clpS – ATP-dependent Clp protease adapter protein ClpS in Pseudomonas putida [Q88FS4]

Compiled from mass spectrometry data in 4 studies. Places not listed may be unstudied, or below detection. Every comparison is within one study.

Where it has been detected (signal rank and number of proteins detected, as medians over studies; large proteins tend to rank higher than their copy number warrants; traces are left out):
- cultured cells — rank 1400 of 2600 (3 studies, 1300 to 1700)

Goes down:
- 24 h vs 8 h in deepwell plates, in Pseudomonas putida KT2440 engineered strain 2595: quantified only in deepwell 8 h (n=3)
- 48 h vs 8 h in deepwell plates, in Pseudomonas putida KT2440 engineered strain 2595: quantified only in deepwell 8 h (n=3)